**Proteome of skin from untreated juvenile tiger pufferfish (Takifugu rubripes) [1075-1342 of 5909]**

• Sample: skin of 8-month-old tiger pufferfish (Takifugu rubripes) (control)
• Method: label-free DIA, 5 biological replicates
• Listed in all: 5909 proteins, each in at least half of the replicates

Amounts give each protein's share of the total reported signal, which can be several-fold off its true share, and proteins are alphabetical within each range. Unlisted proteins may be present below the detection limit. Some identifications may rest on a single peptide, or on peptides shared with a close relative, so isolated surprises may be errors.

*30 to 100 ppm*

| gene or accession | accession | protein name |
| --- | --- | --- |
| A0A3B5JYF1 | A0A3B5JYF1 | ATPase H+ transporting V1 subunit E1b |
| A0A3B5K047 | A0A3B5K047 | CD59 glycoprotein |
| A0A3B5K2Z1 | A0A3B5K2Z1 | Branched-chain-amino-acid aminotransferase |
| A0A3B5K5Q9 | A0A3B5K5Q9 | SH3 domain-binding glutamic acid-rich-like protein 1 |
| A0A3B5K6H3 | A0A3B5K6H3 | Tropomodulin 2 |
| A0A3B5K912 | A0A3B5K912 | Prostaglandin E synthase 3 |
| A0A3B5K9L8 | A0A3B5K9L8 | IST1 homolog |
| A0A3B5K9W8 | A0A3B5K9W8 | Calcium uniporter protein |
| A0A3B5KCA8 | A0A3B5KCA8 | Thymosin beta |
| A0A3B5KCB6 | A0A3B5KCB6 | Uncharacterized protein |
| A0A3B5KDX2 | A0A3B5KDX2 | UDP-glucose 6-dehydrogenase |
| A0A3B5KG06 | A0A3B5KG06 | Grass carp reovirus (GCRV)-induced gene 2p |
| A0A3B5KGS0 | A0A3B5KGS0 | Polypyrimidine tract binding protein 1a |
| A0A3B5KJD8 | A0A3B5KJD8 | Uncharacterized protein |
| A0A674M9M7 | A0A674M9M7 | Synaptotagmin binding, cytoplasmic RNA interacting protein |
| A0A674M9V7 | A0A674M9V7 | NACHT domain-containing protein |
| A0A674MAB0 | A0A674MAB0 | Calcium-transporting ATPase |
| A0A674MB66 | A0A674MB66 | Sorting nexin |
| A0A674MFH9 | A0A674MFH9 | RAB41, member RAS oncogene family |
| A0A674MIQ8 | A0A674MIQ8 | dihydrolipoyl dehydrogenase |
| A0A674MJ64 | A0A674MJ64 | DOMON domain-containing protein |
| A0A674MK90 | A0A674MK90 | Hexokinase-1 |
| A0A674MKB2 | A0A674MKB2 | Glycine cleavage system H protein |
| A0A674MKU3 | A0A674MKU3 | Hydroxysteroid dehydrogenase-like protein 2 |
| A0A674MLG9 | A0A674MLG9 | Aminopeptidase |
| A0A674MN09 | A0A674MN09 | Delta-aminolevulinic acid dehydratase |
| A0A674MNP9 | A0A674MNP9 | Complement component 7a |
| A0A674MPS5 | A0A674MPS5 | High mobility group box 2b |
| A0A674MRF2 | A0A674MRF2 | calcium/calmodulin-dependent protein kinase |
| A0A674MU32 | A0A674MU32 | Heat shock protein HSP 90-alpha |
| A0A674MUM7 | A0A674MUM7 | Small ribosomal subunit protein uS12 |
| A0A674MXD9 | A0A674MXD9 | Elastin |
| A0A674MXV8 | A0A674MXV8 | V-type proton ATPase subunit G |
| A0A674MZJ3 | A0A674MZJ3 | C2 domain-containing protein |
| A0A674N3T5 | A0A674N3T5 | AP-2 complex subunit mu |
| A0A674N5U9 | A0A674N5U9 | Hepcidin |
| A0A674N6U6 | A0A674N6U6 | Tropomodulin 4 (muscle) |
| A0A674NAT8 | A0A674NAT8 | Protein phosphatase 3 (formerly 2B), regulatory s1ubunit B, alpha isoform, b |
| A0A674NBK6 | A0A674NBK6 | Cysteine--tRNA ligase, cytoplasmic |
| A0A674NK21 | A0A674NK21 | Proteasome subunit beta |
| A0A674NKC9 | A0A674NKC9 | Peptidase S1 domain-containing protein |
| A0A674NSJ3 | A0A674NSJ3 | Si:dkey-51e6.1 |
| A0A674NSK1 | A0A674NSK1 | Ig-like domain-containing protein |
| A0A674NTJ9 | A0A674NTJ9 | 60S ribosomal protein L36 |
| A0A674P2V7 | A0A674P2V7 | DNA damage-binding protein 1 |
| A0A674P434 | A0A674P434 | Sarcolemma associated protein b |
| A0A674P4F2 | A0A674P4F2 | Annexin |
| A0A674P4H8 | A0A674P4H8 | Inter-alpha-trypsin inhibitor heavy chain 3 |
| A0A674PFK7 | A0A674PFK7 | Septin-type G domain-containing protein |
| A0A674PIR4 | A0A674PIR4 | Titin |
| A0A674PIX7 | A0A674PIX7 | SH3-domain GRB2-like endophilin B1a |
| A0A674PIZ8 | A0A674PIZ8 | HESX homeobox 1 |
| A0A674PMF7 | A0A674PMF7 | Rac family small GTPase 2 |
| acss2 | A0A674P2N3 | Propionate--CoA ligase |
| ACTA2 | A0A674NP33 | Actin alpha 2, smooth muscle |
| adar | A0A674PAG0 | Adenosine deaminase RNA specific |
| ADSS | A0A674M953 | Adenylosuccinate synthetase isozyme 2 |
| afg3l2 | A0A674ND87 | AFG3 like matrix AAA peptidase subunit 2 |
| akap12a | A0A674PKT4 | A kinase-anchoring proteins AKAP-5 and AKAP-12 calmodulin (CaM)-binding domain-containing protein |
| ALDH6A1 | A0A674MD83 | methylmalonate-semialdehyde dehydrogenase (CoA acylating) |
| apex1 | H2SCJ4 | exodeoxyribonuclease III |
| ARF5 | A0A674NVH6 | ADP-ribosylation factor |
| arhgef1 | A0A674N1P4 | Rho guanine nucleotide exchange factor 1 |
| ASNA1 | A0A674N3D4 | Guided entry of tail-anchored proteins factor 3, ATPase |
| atp1b1a | A0A3B5JUF9 | Sodium/potassium-transporting ATPase subunit beta |
| ATP2A3 | A0A674MAV8 | Calcium-transporting ATPase |
| atp6v1e1 | H2S2M4 | ATPase H+ transporting V1 subunit E1 |
| c19h12orf10 | H2TTR2 | Chromosome 19 C12orf10 homolog |
| c1qbp | A0A674PBX6 | Complement component 1 Q subcomponent-binding protein, mitochondrial |
| c8g | A0A3B5K4G1 | Complement C8 gamma chain |
| calr | A0A3B5KKI4 | Calreticulin |
| CAMK2B | A0A674MH53 | calcium/calmodulin-dependent protein kinase |
| CAPN5 | A0A674MMZ7 | Calpain 5 |
| casp6 | H2TDB0 | Caspase-6 |
| Cbx3a | Q1KL08 | Chromobox homolog 3a (HP1 gamma homolog, Drosophila) |
| CCBL1 | A0A674MC95 | Cysteine conjugate beta-lyase |
| ckap4 | H2U701 | Cytoskeleton-associated protein 4 |
| copa | A0A674MBC1 | Coatomer subunit alpha |
| copb2 | A0A674PMY3 | Coatomer subunit beta' |
| copg2 | Q9I8E6 | Coatomer subunit gamma-2 |
| cops7a | H2TSC0 | COP9 signalosome subunit 7A |
| cpa1 | A0A674MFG9 | Peptidase M14 carboxypeptidase A domain-containing protein |
| cth | A0A674MT82 | Cystathionine gamma-lyase |
| cyc-B | Q1KKS2 | Cytochrome c-b |
| DBN1 | A0A674MD94 | Drebrin 1 |
| dctn3 | H2RKX5 | Dynactin subunit 3 |
| ddx3x | A0A674P7V3 | RNA helicase |
| edf1 | A0A3B5KEY8 | Endothelial differentiation related factor 1 |
| eftud2 | A0A674NC65 | 116 kDa U5 small nuclear ribonucleoprotein component |
| eif2b4 | A0A3B5KJN7 | Translation initiation factor eIF2B subunit delta |
| eif2s1 | H2V9Z7 | Eukaryotic translation initiation factor 2 subunit 1 |
| eif3d | A0A3B5KBB4 | Eukaryotic translation initiation factor 3 subunit D |
| EIF3G | H2T4X1 | Eukaryotic translation initiation factor 3 subunit G |
| EIF4A1 | A0A674MSX9 | RNA helicase |
| EPB41L2 | H2UF34 | Erythrocyte membrane protein band 4.1 like 2 |
| ERH | A0A3B5K8A5 | Enhancer of rudimentary homolog |
| fblim1 | H2TT50 | Filamin binding LIM protein 1 |
| fkbp1b | A0A3B5KM81 | peptidylprolyl isomerase |
| fscn1 | H2SJF1 | Fascin |
| gcdh | A0A674NGG6 | Glutaryl-CoA dehydrogenase, mitochondrial |
| gldc | A0A674N2K3 | Glycine cleavage system P protein |
| GMPR | A0A674N4Q9 | GMP reductase |
| gnb2 | H2UY24 | G protein subunit beta 2 |
| got1 | A0A3B5KEV3 | Aspartate aminotransferase |
| H2RU59 | H2RU59 | LRRCT domain-containing protein |
| H2TSN9 | H2TSN9 | Endoplasmic reticulum protein 44 |
| H2TVI1 | H2TVI1 | SEC61 translocon beta subunit |
| H2UQN7 | H2UQN7 | Heterogeneous nuclear ribonucleoprotein A0b |
| Hibadhb | A0A3B5KQ40 | 3-hydroxyisobutyrate dehydrogenase |
| hnrnpm | A0A3B5KIA4 | Heterogeneous nuclear ribonucleoprotein M |
| HSP70-3 | Q98898 | 70kD heat shock protein |
| HSPG2 | H2T8W1 | Heparan sulfate proteoglycan 2 |
| HUWE1 | A0A674MSQ7 | HECT-type E3 ubiquitin transferase |
| IMPA1 | A0A3B5K9D5 | Inositol-1-monophosphatase |
| ITGA2 | A0A674MGG7 | Integrin subunit alpha 2 |
| ivd | A0A674MG68 | Isovaleryl-CoA dehydrogenase, mitochondrial |
| kars1 | H2V6Z6 | Lysine--tRNA ligase |
| klhl40 | H2V745 | Kelch like family member 40 |
| l1cam | Q98902 | Neural cell adhesion molecule L1 |
| lgmn | A0A3B5KH69 | Legumain |
| LMNA | A0A674NBM9 | Lamin-A-like |
| LOC101061038 | A0A674PFQ9 | PDZ and LIM domain protein 5-like |
| LOC101061207 | H2UM56 | Fascin |
| LOC101061771 | A0A3B5KPC4 | Galectin |
| LOC101061875 | H2UVC4 | Cytochrome b-c1 complex subunit Rieske, mitochondrial |
| LOC101061952 | A0A674NFB5 | Copine-3-like |
| LOC101061975 | A0A3B5KLT3 | C-C motif chemokine 25-like |
| LOC101062942 | A0A674N379 | Vesicle-associated membrane protein-associated protein B |
| LOC101063399 | A0A674MD63 | Serine/threonine-protein kinase OSR1 |
| LOC101063713 | A0A3B5K100 | FUN14 domain-containing protein 2 |
| LOC101063819 | H2UFZ8 | Inosine-5'-monophosphate dehydrogenase |
| LOC101064005 | H2UPT1 | Sp3b transcription factor |
| LOC101064117 | A0A674PKW6 | Thiosulfate:glutathione sulfurtransferase-like |
| LOC101064280 | A0A674MHF7 | Microtubule-associated protein |
| LOC101065299 | H2V8C9 | glycogenin glucosyltransferase |
| LOC101065989 | H2U038 | Adapter molecule crk |
| LOC101066282 | A0A674MYN0 | Acidic leucine-rich nuclear phosphoprotein 32 family member |
| LOC101066578 | A0A674MSK6 | Nucleosome assembly protein 1-like 4 |
| LOC101067169 | A0A3B5K2R6 | Sulfide:quinone oxidoreductase, mitochondrial-like |
| LOC101067170 | H2SGJ3 | High mobility group protein B1 |
| LOC101067620 | A0A674MBQ9 | NADH dehydrogenase [ubiquinone] flavoprotein 1, mitochondrial |
| LOC101068481 | H2U7B3 | Trans-1,2-dihydrobenzene-1,2-diol dehydrogenase |
| LOC101068623 | A0A3B5JYZ2 | Si:ch211-175m2.5 |
| LOC101069276 | A0A674M9X4 | Voltage-dependent anion-selective channel protein 3 |
| LOC101069521 | A0A674MY71 | Fibroleukin-like |
| LOC101069523 | A0A3B5KKD9 | Small ribosomal subunit protein uS10 |
| LOC101069688 | A0A3B5KKM8 | Trichohyalin-like |
| LOC101070680 | A0A3B5KEL6 | RNA helicase |
| LOC101070768 | H2SMH3 | Ras-related protein Rab-3D-like |
| LOC101070821 | H2SPZ0 | Ribosomal protein S6 kinase |
| LOC101070859 | A0A674NU74 | Calnexin |
| LOC101071051 | H2V532 | Nucleobindin-2-like |
| LOC101071295 | H2UJ73 | ADP-ribosylation factor-like protein 8B |
| LOC101071471 | A0A3B5JWB8 | Elongation factor 1-delta |
| LOC101071533 | A0A674MM08 | Hexokinase-2 |
| LOC101072042 | H2TQR7 | Histone deacetylase 1 |
| LOC101072109 | H2TY05 | Kelch-like protein 41b |
| LOC101072346 | H2TV93 | Lissencephaly-1 homolog |
| LOC101072607 | A0A6D2W1U0 | non-specific serine/threonine protein kinase |
| LOC101072878 | A0A674MPH3 | Charged multivesicular body protein 4b |
| LOC101073247 | H2UPV0 | Bactericidal permeability-increasing protein |
| LOC101073265 | A0A3B5K1G4 | Aminopeptidase |
| LOC101073641 | H2RRV9 | Glutamine synthetase |
| LOC101074263 | A0A674NKW0 | Serum amyloid P-component-like |
| LOC101074525 | A0A674PFG6 | Transcobalamin-2-like |
| LOC101074663 | A0A3B5KDG9 | Cytochrome b-c1 complex subunit 6, mitochondrial |
| LOC101074802 | H2UZW0 | Small ribosomal subunit protein eS17 |
| LOC101074969 | A0A674MG98 | Macrophage mannose receptor 1-like |
| LOC101075218 | H2SRU9 | U8 snoRNA-decapping enzyme |
| LOC101075257 | A0A674NPN6 | RNA helicase |
| LOC101075481 | H2SKD2 | Fibromodulin |
| LOC101076193 | H2SFE9 | Protein rapunzel-like |
| LOC101076812 | H2T1J0 | Transferrin receptor protein 1 |
| LOC101077101 | A0A3B5K4F8 | Protein SET-like |
| LOC101078863 | H2VCU1 | VAMP (vesicle-associated membrane protein)-associated protein B and C |
| LOC101079112 | H2RPF5 | Laminin subunit gamma-2-like |
| LOC101079219 | A0A3B5K7M2 | Sorting and assembly machinery component 50 homolog A |
| LOC101079325 | H2UTT7 | Fructose-1,6-bisphosphatase isozyme 2 |
| LOC101079462 | A0A674MGH0 | Phosphotransferase |
| LOC101080197 | A0A674MAA6 | Guanine nucleotide-binding protein G(i) subunit alpha-1 |
| LOC105416191 | H2T673 | Histone H1-like |
| LOC105416636 | A0A3B5K7F9 | Uncharacterized LOC105416636 |
| LOC105417541 | A0A3B5K930 | Alpha-1-antiproteinase-like |
| LOC105419987 | A0A674N5K5 | Emerin |
| LOC115246883 | A0A674MIJ4 | Cytochrome c1, heme protein, mitochondrial-like |
| LOC115248454 | A0A674MM02 | cullin-RING-type E3 NEDD8 transferase |
| LOC115249993 | A0A3B5KCN6 | Si:ch211-76l23.4 |
| LOC115250374 | H2SH94 | Complement component 1, s subcomponent |
| LOC115250550 | H2S608 | CTP synthase |
| LOC115251929 | A0A674P1M3 | Cell surface A33 antigen-like |
| LOC115252686 | A0A674MBW1 | RuvB-like helicase |
| LOC445940 | A0A3B5K7P5 | Coagulation factor VIIi |
| lypla2 | A0A674NT07 | palmitoyl-protein hydrolase |
| mbnl3 | Q56V19 | Muscleblind-like protein 3 |
| mcts1 | H2TI11 | Malignant T-cell-amplified sequence |
| MFAP2 | A0A3B5KS31 | Microfibril associated protein 2 |
| MGST3 | A0A674NQM7 | Microsomal glutathione S-transferase 3 |
| MTAP | A0A674MAL1 | S-methyl-5'-thioadenosine phosphorylase |
| MYADM | H2TRU5 | Myeloid-associated differentiation marker homolog |
| MYH10 | A0A674MPQ1 | Myosin-10 |
| naga | H2UQ40 | Alpha-galactosidase |
| nans | H2US31 | N-acetylneuraminate synthase |
| naxe | H2U9Q0 | NAD(P)H-hydrate epimerase |
| nedd8 | A0A674NH14 | Ubiquitin-like protein NEDD8 |
| nit2 | A0A3B5JYQ7 | omega-amidase |
| nucks1 | A0A3B5KGG9 | Nuclear casein kinase and cyclin dependent kinase substrate 1 |
| nudt5 | A0A674P5Y3 | Nudix (nucleoside diphosphate linked moiety X)-type motif 5 |
| NUP153 | A0A674MEH4 | Nucleoporin 153 |
| OGDH | H2U2D8 | 2-oxoglutarate dehydrogenase complex component E1 |
| OLA1 | A0A674MH93 | Obg-like ATPase 1 |
| padi2 | A0A674N878 | Protein-arginine deiminase |
| pcmt1 | A0A3B5K4Z9 | Protein-L-isoaspartate(D-aspartate) O-methyltransferase |
| pdcd11 | H2UHX7 | Programmed cell death 11 |
| pdia5 | A0A674N6N8 | Protein disulfide isomerase family A member 5 |
| PEA15 | H2SKB5 | Astrocytic phosphoprotein PEA-15 |
| pfdn1 | A0A674MF53 | Prefoldin subunit 1 |
| pgls | H2UJ91 | 6-phosphogluconolactonase |
| pgm3 | H2ULH9 | Phosphoacetylglucosamine mutase |
| prdx4 | A0A674MA71 | thioredoxin-dependent peroxiredoxin |
| prkar1ab | H2V080 | cAMP-dependent protein kinase type I-alpha regulatory subunit |
| prxl2b | A0A3B5KIT4 | Prostamide/prostaglandin F synthase |
| psmb6 | H2RU70 | Proteasome subunit beta |
| psmb7 | A0A674MN06 | Proteasome subunit beta |
| psmb8 | A0A674MQY3 | Proteasome subunit beta |
| psmd1 | H2V5T2 | 26S proteasome non-ATPase regulatory subunit 1 |
| PSMD11 | A0A3B5JZ07 | 26S proteasome non-ATPase regulatory subunit 11A |
| psmd2 | A0A3B5KEP9 | 26S proteasome non-ATPase regulatory subunit 2 |
| psmg2 | H2SS41 | Proteasome assembly chaperone 2 |
| puf60 | A0A674MVW0 | Poly(U) binding splicing factor 60 |
| RAB9A | H2TAZ9 | RAB9A, member RAS oncogene family |
| rap2b | A0A3B5KMP8 | small monomeric GTPase |
| rbbp4 | A0A3B5JWV9 | RB binding protein 4, chromatin remodeling factor |
| rcn1 | O93434 | Reticulocalbin-1 |
| rpl23 | A0A674MWX8 | Large ribosomal subunit protein uL14 |
| rpl3 | A0A3B5KH25 | Large ribosomal subunit protein uL3 |
| rpl35a | H2S7F0 | Large ribosomal subunit protein eL33 |
| rpl8 | A0A674M9E0 | Large ribosomal subunit protein uL2 |
| sar1b | A0A3B5KN34 | small monomeric GTPase |
| scgn | A0A3B5JY92 | Secretagogin |
| selenbp1 | A0A674PIJ9 | Methanethiol oxidase |
| sephs3 | H2SKJ4 | selenide, water dikinase |
| serpine2 | H2TQ93 | Serpin family E member 2 |
| serpinf1 | H2SKJ5 | Serpin domain-containing protein |
| sf3b2 | A0A3B5K6J2 | Splicing factor 3b subunit 2 |
| skp1 | H2T5K0 | S-phase kinase-associated protein 1 |
| slk | A0A674MHB4 | non-specific serine/threonine protein kinase |
| snrnp200 | A0A674MHV9 | Activating signal cointegrator 1 complex subunit 3 |
| snrpa1 | A0A674N7V7 | Small nuclear ribonucleoprotein polypeptide A' |
| SNX18 | H2V0A1 | Sorting nexin |
| snx9 | A0A674MJB0 | Sorting nexin |
| stat1 | H2RJB0 | Signal transducer and activator of transcription |
| SYNPO2L | A0A3B5K8C6 | Synaptopodin 2-like protein |
| SYPL2 | H2SC68 | Synaptophysin-like protein 1 |
| TAOK2 | H2S2L9 | non-specific serine/threonine protein kinase |
| tars1 | H2RZC5 | threonine--tRNA ligase |
| TIA1 | A0A3B5KGY0 | TIA1 cytotoxic granule associated RNA binding protein |
| tinagl1 | A0A674MBP2 | Tubulointerstitial nephritis antigen like 1 |
| TJP1 | A0A674M9Z4 | Tight junction protein ZO-1-like |
| tmed10 | Q90515 | Transmembrane emp24 domain-containing protein 10 |
| tmx1 | H2T0U6 | Thioredoxin related transmembrane protein 1 |
| TYRP1 | H2U4R5 | 5,6-dihydroxyindole-2-carboxylic acid oxidase |
| uchl3 | H2TQ79 | Ubiquitin carboxyl-terminal hydrolase |
| vasp | A0A3B5KN19 | Vasodilator stimulated phosphoprotein |
| VDAC2 | A0A3B5KCV8 | Voltage-dependent anion-selective channel protein 2 |
| vps29 | A0A674NQN0 | Vacuolar protein sorting-associated protein 29 |
| vps4b | A0A3B5K316 | Vacuolar protein sorting 4 homolog B |
| wu:fi04e12 | H2SGU8 | Desmoplakin b |
| zg16 | A0A3B5K711 | Zymogen granule protein 16 |